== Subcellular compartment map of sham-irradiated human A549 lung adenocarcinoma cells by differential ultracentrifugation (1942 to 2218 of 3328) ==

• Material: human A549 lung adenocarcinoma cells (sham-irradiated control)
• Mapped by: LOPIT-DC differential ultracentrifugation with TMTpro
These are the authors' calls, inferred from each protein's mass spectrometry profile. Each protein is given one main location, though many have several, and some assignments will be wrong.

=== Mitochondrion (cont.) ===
Actin-binding LIM protein 1 (ABLIM1): UniProt gives cytoplasm and cytoskeleton; 3-ketoacyl-CoA thiolase, mitochondrial (ACAA2); Acyl-CoA dehydrogenase family member 10 (ACAD10); Isobutyryl-CoA dehydrogenase, mitochondrial (ACAD8); Complex I assembly factor ACAD9, mitochondrial (ACAD9); Medium-chain specific acyl-CoA dehydrogenase, mitochondrial (ACADM); Short/branched chain specific acyl-CoA dehydrogenase, mitochondrial (ACADSB); Very long-chain specific acyl-CoA dehydrogenase, mitochondrial (ACADVL); Acetyl-CoA acetyltransferase, mitochondrial (ACAT1); Aconitate hydratase, mitochondrial (ACO2); Acyl-coenzyme A thioesterase 1 (ACOT1): UniProt gives cytoplasm and cytosol; Acyl-coenzyme A thioesterase 13 (ACOT13); Acyl-coenzyme A thioesterase 9, mitochondrial (ACOT9); Medium-chain acyl-CoA ligase ACSF2, mitochondrial (ACSF2); Malonate--CoA ligase ACSF3, mitochondrial (ACSF3); Acyl-coenzyme A synthetase ACSM3, mitochondrial (ACSM3); Uncharacterized aarF domain-containing protein kinase 5 (ADCK5): UniProt gives membrane; Mitochondrial inner membrane m-AAA protease component AFG3L2 (AFG3L2); Acylglycerol kinase, mitochondrial (AGK); Guanidino acid hydrolase, mitochondrial (AGMAT); 1-acyl-sn-glycerol-3-phosphate acyltransferase epsilon (AGPAT5); Apoptosis-inducing factor 1, mitochondrial (AIFM1).
Adenylate kinase 2, mitochondrial (AK2); GTP:AMP phosphotransferase AK3, mitochondrial (AK3); Adenylate kinase 4, mitochondrial (AK4); 5-aminolevulinate synthase, non-specific, mitochondrial (ALAS1); Delta-1-pyrroline-5-carboxylate synthase (ALDH18A1); Aldehyde dehydrogenase X, mitochondrial (ALDH1B1); Mitochondrial 10-formyltetrahydrofolate dehydrogenase (ALDH1L2); Aldehyde dehydrogenase, mitochondrial (ALDH2); Delta-1-pyrroline-5-carboxylate dehydrogenase, mitochondrial (ALDH4A1); Succinate-semialdehyde dehydrogenase, mitochondrial (ALDH5A1); Methylmalonate-semialdehyde/malonate-semialdehyde dehydrogenase [acylating], mitochondrial (ALDH6A1); Alpha-aminoadipic semialdehyde dehydrogenase (ALDH7A1); MICOS complex subunit MIC26 (APOO); MICOS complex subunit MIC27 (APOOL); Armadillo repeat-containing protein 1 (ARMC1); Armadillo repeat-containing protein 10 (ARMC10); Outer mitochondrial transmembrane helix translocase (ATAD1); ATPase family AAA domain-containing protein 3A (ATAD3A); ATP synthase F(1) complex subunit alpha, mitochondrial (ATP5F1A); ATP synthase F(1) complex subunit beta, mitochondrial (ATP5F1B); ATP synthase F(1) complex subunit gamma, mitochondrial (ATP5F1C); ATP synthase F(1) complex subunit delta, mitochondrial (ATP5F1D).
ATP synthase F(1) complex subunit epsilon, mitochondrial (ATP5F1E); ATPase inhibitor, mitochondrial (ATP5IF1); ATP synthase F(0) complex subunit e, mitochondrial (ATP5ME); ATP synthase F(0) complex subunit f, mitochondrial (ATP5MF); ATP synthase F(0) complex subunit g, mitochondrial (ATP5MG); ATP synthase F(0) complex subunit j, mitochondrial (ATP5MJ); ATP synthase F(0) complex subunit k, mitochondrial (ATP5MK); ATP synthase peripheral stalk subunit b, mitochondrial (ATP5PB); ATP synthase peripheral stalk subunit d, mitochondrial (ATP5PD); ATP synthase peripheral stalk subunit F6, mitochondrial (ATP5PF); ATP synthase peripheral stalk subunit OSCP, mitochondrial (ATP5PO); ATP synthase mitochondrial F1 complex assembly factor 1 (ATPAF1); ATP synthase mitochondrial F1 complex assembly factor 2 (ATPAF2); Methylglutaconyl-CoA hydratase, mitochondrial (AUH); Bcl-2 homologous antagonist/killer (BAK1); Branched-chain-amino-acid aminotransferase, mitochondrial (BCAT2); 2-oxoisovalerate dehydrogenase subunit alpha, mitochondrial (BCKDHA); Bcl-2-like protein 13 (BCL2L13); Mitochondrial chaperone BCS1 (BCS1L); BCL2/adenovirus E1B 19 kDa protein-interacting protein 3 (BNIP3); BolA-like protein 3 (BOLA3); Serine hydrolase BPHL (BPHL).
Complement component 1 Q subcomponent-binding protein, mitochondrial (C1QBP); UPF0598 protein C8orf82 (C8orf82); Caspase recruitment domain-containing protein 19 (CARD19); Probable cysteine--tRNA ligase, mitochondrial (CARS2); 3-oxoacyl-[acyl-carrier-protein] reductase (CBR4); Mitochondrial potassium channel (CCDC51); Coiled-coil domain-containing protein 90B, mitochondrial (CCDC90B); Cell cycle exit and neuronal differentiation protein 1 (CEND1): UniProt gives membrane; Small ribosomal subunit protein mS37 (CHCHD1); Coiled-coil-helix-coiled-coil-helix domain-containing protein 2 (CHCHD2); MICOS complex subunit MIC19 (CHCHD3); Mitochondrial intermembrane space import and assembly protein 40 (CHCHD4); Coiled-coil-helix-coiled-coil-helix domain-containing protein 5 (CHCHD5); MICOS complex subunit MIC25 (CHCHD6); CDGSH iron-sulfur domain-containing protein 1 (CISD1); CDGSH iron-sulfur domain-containing protein 3, mitochondrial (CISD3); Creatine kinase U-type, mitochondrial (CKMT1A); Mitochondrial disaggregase (CLPB); ATP-dependent Clp protease proteolytic subunit, mitochondrial (CLPP); ATP-dependent clpX-like chaperone, mitochondrial (CLPX); Citramalyl-CoA lyase, mitochondrial (CLYBL); COX assembly mitochondrial protein homolog (CMC1).
COX assembly mitochondrial protein 2 homolog (CMC2); Cx9C motif-containing protein 4 (CMC4); Cytochrome c oxidase assembly factor 1 homolog (COA1); Cytochrome c oxidase assembly factor 3 homolog, mitochondrial (COA3); Cytochrome c oxidase assembly factor 4 homolog, mitochondrial (COA4); Cytochrome c oxidase assembly factor 5 (COA5); Cytochrome c oxidase assembly factor 6 homolog (COA6); Cytochrome c oxidase assembly factor 7 (COA7); Catechol O-methyltransferase domain-containing protein 1 (COMTD1): UniProt gives membrane; Ubiquinone biosynthesis O-methyltransferase, mitochondrial (COQ3); 2-methoxy-6-polyprenyl-1,4-benzoquinol methylase, mitochondrial (COQ5); Ubiquinone biosynthesis monooxygenase COQ6, mitochondrial (COQ6); Atypical kinase COQ8A, mitochondrial (COQ8A); Atypical kinase COQ8B, mitochondrial (COQ8B); Ubiquinone biosynthesis protein COQ9, mitochondrial (COQ9); Cytochrome c oxidase assembly protein COX11, mitochondrial (COX11); Heme A synthase COX15 (COX15); Cytochrome c oxidase copper chaperone (COX17); Cytochrome c oxidase assembly protein COX19 (COX19); Cytochrome c oxidase subunit 4 isoform 1, mitochondrial (COX4I1); Cytochrome c oxidase subunit 5A, mitochondrial (COX5A); Cytochrome c oxidase subunit 5B, mitochondrial (COX5B).
Cytochrome c oxidase subunit 6B1 (COX6B1); Cytochrome c oxidase subunit 7A2, mitochondrial (COX7A2); Cytochrome c oxidase subunit 7A2-like, mitochondrial (COX7A2L); Cytochrome c oxidase subunit 7C, mitochondrial (COX7C); Oxygen-dependent coproporphyrinogen-III oxidase, mitochondrial (CPOX); Carbamoyl-phosphate synthase [ammonia], mitochondrial (CPS1); Carnitine O-palmitoyltransferase 2, mitochondrial (CPT2); Carnitine O-acetyltransferase (CRAT); Quinone oxidoreductase (CRYZ): UniProt gives cytoplasm; Citrate synthase, mitochondrial (CS); Cysteine and glycine-rich protein 1 (CSRP1): UniProt gives nucleus; NADH-cytochrome b5 reductase 1 (CYB5R1): UniProt gives membrane; Cytochrome c1, heme protein, mitochondrial (CYC1); 1,25-dihydroxyvitamin D(3) 24-hydroxylase, mitochondrial (CYP24A1); D-2-hydroxyglutarate dehydrogenase, mitochondrial (D2HGDH); Small ribosomal subunit protein mS29 (DAP3); Aspartate--tRNA ligase, mitochondrial (DARS2); Lipoamide acyltransferase component of branched-chain alpha-keto acid dehydrogenase complex, mitochondrial (DBT); L-xylulose reductase (DCXR): UniProt gives membrane; Probable ATP-dependent RNA helicase DDX28 (DDX28); 2,4-dienoyl-CoA reductase [(3E)-enoyl-CoA-producing], mitochondrial (DECR1); D-glutamate cyclase, mitochondrial (DGLUCY).
Deoxyguanosine kinase, mitochondrial (DGUOK); Dihydroorotate dehydrogenase (quinone), mitochondrial (DHODH); 2-oxoadipate dehydrogenase complex component E1 (DHTKD1); Diablo IAP-binding mitochondrial protein (DIABLO); Dihydrolipoyllysine-residue acetyltransferase component of pyruvate dehydrogenase complex, mitochondrial (DLAT); Dihydrolipoyl dehydrogenase, mitochondrial (DLD); Dihydrolipoyllysine-residue succinyltransferase component of 2-oxoglutarate dehydrogenase complex, mitochondrial (DLST); Distal membrane-arm assembly complex protein 2 (DMAC2); ATP synthase subunit s, mitochondrial (DMAC2L); DnaJ homolog subfamily A member 3, mitochondrial (DNAJA3); DnaJ homolog subfamily C member 11 (DNAJC11); Mitochondrial import inner membrane translocase subunit TIM14 (DNAJC19); DNL-type zinc finger protein (DNLZ); tRNA-dihydrouridine(20) synthase [NAD(P)+]-like (DUS2): UniProt gives cytoplasm and endoplasmic reticulum; Nondiscriminating glutamyl-tRNA synthetase EARS2, mitochondrial (EARS2); Delta(3,5)-Delta(2,4)-dienoyl-CoA isomerase, mitochondrial (ECH1); Enoyl-CoA hydratase, mitochondrial (ECHS1); Enoyl-CoA delta isomerase 1, mitochondrial (ECI1); Epsin-2 (EPN2): UniProt gives cytoplasm and cytoplasmic vesicle; GTPase Era, mitochondrial (ERAL1); Electron transfer flavoprotein subunit alpha, mitochondrial (ETFA); Electron transfer flavoprotein subunit beta (ETFB).
Electron transfer flavoprotein-ubiquinone oxidoreductase, mitochondrial (ETFDH); Persulfide dioxygenase ETHE1, mitochondrial (ETHE1); Exonuclease 3'-5' domain-containing protein 2 (EXD2); Nuclease EXOG, mitochondrial (EXOG); Oxaloacetate tautomerase FAHD1, mitochondrial (FAHD1); Protein FAM136A (FAM136A); Protein FAM162A (FAM162A); FAST kinase domain-containing protein 1, mitochondrial (FASTKD1); FAST kinase domain-containing protein 2, mitochondrial (FASTKD2); FAST kinase domain-containing protein 5, mitochondrial (FASTKD5); NADPH:adrenodoxin oxidoreductase, mitochondrial (FDXR); Ferrochelatase, mitochondrial (FECH); Fumarate hydratase, mitochondrial (FH); Protein FMC1 homolog (FMC1); FAD-dependent oxidoreductase domain-containing protein 1 (FOXRED1); FUN14 domain-containing protein 2 (FUNDC2); Frataxin, mitochondrial (FXN); Large ribosomal subunit protein mL64 (GADD45GIP1); Glutamyl-tRNA(Gln) amidotransferase subunit C, mitochondrial (GATC); Glutamine amidotransferase-like class 1 domain-containing protein 3, mitochondrial (GATD3); Glutaryl-CoA dehydrogenase, mitochondrial (GCDH); Glycine cleavage system H protein, mitochondrial (GCSH).
Ganglioside-induced differentiation-associated protein 1 (GDAP1); FAD-linked sulfhydryl oxidase ALR (GFER); Elongation factor G, mitochondrial (GFM1); Ribosome-releasing factor 2, mitochondrial (GFM2); Growth hormone-inducible transmembrane protein (GHITM); Glycine dehydrogenase (decarboxylating), mitochondrial (GLDC); Glutaredoxin-2, mitochondrial (GLRX2); Glutaredoxin-related protein 5, mitochondrial (GLRX5); Glutaminase kidney isoform, mitochondrial (GLS); Aspartate aminotransferase, mitochondrial (GOT2); Glycerol-3-phosphate dehydrogenase, mitochondrial (GPD2); Glutathione peroxidase 1 (GPX1); GrpE protein homolog 1, mitochondrial (GRPEL1); GrpE protein homolog 2, mitochondrial (GRPEL2); G-rich sequence factor 1 (GRSF1); Maleylacetoacetate isomerase (GSTZ1): UniProt gives cytoplasm; GTP-binding protein 10 (GTPBP10): UniProt gives nucleus and nucleolus; Putative GTP-binding protein 6 (GTPBP6); Hydroxyacyl-coenzyme A dehydrogenase, mitochondrial (HADH); Trifunctional enzyme subunit alpha, mitochondrial (HADHA); Trifunctional enzyme subunit beta, mitochondrial (HADHB); Histidine--tRNA ligase, mitochondrial (HARS2).
HCLS1-associated protein X-1 (HAX1); Holocytochrome c-type synthase (HCCS); Haloacid dehalogenase-like hydrolase domain-containing protein 3 (HDHD3); Haloacid dehalogenase-like hydrolase domain-containing 5 (HDHD5); 3-hydroxyisobutyrate dehydrogenase, mitochondrial (HIBADH); 3-hydroxyisobutyryl-CoA hydrolase, mitochondrial (HIBCH); Adenosine 5'-monophosphoramidase HINT2 (HINT2); Huntingtin-interacting protein 1 (HIP1): UniProt gives cytoplasm and nucleus; Hexokinase-1 (HK1); Hexokinase HKDC1 (HKDC1); Hydroxymethylglutaryl-CoA lyase, mitochondrial (HMGCL); 3-hydroxyacyl-CoA dehydrogenase type-2 (HSD17B10); (3R)-3-hydroxyacyl-CoA dehydrogenase (HSD17B8); Inactive hydroxysteroid dehydrogenase-like protein 1 (HSDL1); Hydroxysteroid dehydrogenase-like protein 2 (HSDL2); Stress-70 protein, mitochondrial (HSPA9); 60 kDa heat shock protein, mitochondrial (HSPD1); 10 kDa heat shock protein, mitochondrial (HSPE1); Serine protease HTRA2, mitochondrial (HTRA2); Isoleucine--tRNA ligase, mitochondrial (IARS2); Iron-sulfur cluster assembly factor IBA57, mitochondrial (IBA57); Isocitrate dehydrogenase [NADP], mitochondrial (IDH2).
Isocitrate dehydrogenase [NAD] subunit alpha, mitochondrial (IDH3A); Isocitrate dehydrogenase [NAD] subunit beta, mitochondrial (IDH3B); Isocitrate dehydrogenase [NAD] subunit gamma, mitochondrial (IDH3G); MICOS complex subunit MIC60 (IMMT); Iron-sulfur cluster assembly 1 homolog, mitochondrial (ISCA1); Iron-sulfur cluster assembly 2 homolog, mitochondrial (ISCA2); Iron-sulfur cluster assembly enzyme ISCU (ISCU); Isochorismatase domain-containing protein 2 (ISOC2): UniProt gives cytoplasm and nucleus; Isovaleryl-CoA dehydrogenase, mitochondrial (IVD); Alpha-ketoglutarate dehydrogenase component 4 (KGD4); L-2-hydroxyglutarate dehydrogenase, mitochondrial (L2HGDH); Serine beta-lactamase-like protein LACTB, mitochondrial (LACTB); Cytosol aminopeptidase (LAP3): UniProt gives cytoplasm; Leucine--tRNA ligase, mitochondrial (LARS2); Mitochondrial proton/calcium exchanger protein (LETM1); LIM domain and actin-binding protein 1 (LIMA1): UniProt gives cytoplasm and cell junction; LIM domain only protein 7 (LMO7); Lon protease homolog, mitochondrial (LONP1); Leucine-rich PPR motif-containing protein, mitochondrial (LRPPRC); LYR motif-containing protein 2 (LYRM2); LYR motif-containing protein 4 (LYRM4); Complex III assembly factor LYRM7 (LYRM7).
m-AAA protease-interacting protein 1, mitochondrial (MAIP1); E3 ubiquitin-protein ligase MARCHF5 (MARCHF5); Mitochondrial antiviral-signaling protein (MAVS); Malonyl-CoA-acyl carrier protein transacylase, mitochondrial (MCAT); Methylcrotonoyl-CoA carboxylase subunit alpha, mitochondrial (MCCC1); Methylcrotonoyl-CoA carboxylase beta chain, mitochondrial (MCCC2); Methylmalonyl-CoA epimerase, mitochondrial (MCEE); Calcium uniporter protein, mitochondrial (MCU); Malate dehydrogenase, mitochondrial (MDH2); NAD-dependent malic enzyme, mitochondrial (ME2); NADP-dependent malic enzyme, mitochondrial (ME3); Enoyl-[acyl-carrier-protein] reductase, mitochondrial (MECR); 12S rRNA N(4)-cytidine methyltransferase METTL15 (METTL15); Ribosome assembly protein METTL17, mitochondrial (METTL17); Mitochondrial fission factor (MFF); Mitofusin-2 (MFN2); Mitochondrial genome maintenance exonuclease 1 (MGME1); Glutathione S-transferase 3, mitochondrial (MGST3); Calcium uptake protein 1, mitochondrial (MICU1); Calcium uptake protein 2, mitochondrial (MICU2); Mitochondrial ribosome and complex I assembly factor AltMIEF1 (MIEF1); Mitochondrial intermediate peptidase (MIPEP).
Mitotic interactor and substrate of PLK1 (MISP): UniProt gives cell junction and focal adhesion; Protein MIX23 (MIX23); Corrinoid adenosyltransferase MMAB (MMAB); Methylmalonyl-CoA mutase, mitochondrial (MMUT); Mitochondrial inner membrane protein Mpv17 (MPV17); rRNA methyltransferase 1, mitochondrial (MRM1); rRNA methyltransferase 3, mitochondrial (MRM3); Large ribosomal subunit protein uL1m (MRPL1); Large ribosomal subunit protein uL10m (MRPL10); Large ribosomal subunit protein uL11m (MRPL11); Large ribosomal subunit protein bL12m (MRPL12); Large ribosomal subunit protein uL13m (MRPL13); Large ribosomal subunit protein uL14m (MRPL14).